LD21953p (Rab35) in Drosophila melanogaster

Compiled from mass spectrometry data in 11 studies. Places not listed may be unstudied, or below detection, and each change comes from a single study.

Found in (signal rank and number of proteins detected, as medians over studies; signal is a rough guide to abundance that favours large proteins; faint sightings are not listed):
whole body  no. 1700 of 4900 (2 studies, 1200 to 2100)
prepupa  no. 2100 of 6900 (1 study)
head  no. 2000 of 5300 (3 studies, 1300 to 2800)
larva  no. 2500 of 5100 (2 studies, 1500 to 3400)
S2R+ cells  no. 2600 of 4200 (1 study)
testis  no. 3700 of 5700 (1 study)

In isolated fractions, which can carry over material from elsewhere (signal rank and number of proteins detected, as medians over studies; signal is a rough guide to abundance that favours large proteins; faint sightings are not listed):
S2 cells, lipid droplets  no. 300 of 4100 (1 study)
L2-4 cells, soluble nuclear extract  no. 710 of 3800 (1 study)
L2-4 cells, membranes  no. 790 of 3900 (1 study)
L2-4 cells, final pellet  no. 750 of 3300 (1 study)

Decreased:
P. entomophila infection (16 h) vs uninfected, in dissected guts of adult female Drosophila melanogaster: 1.7× (n=5)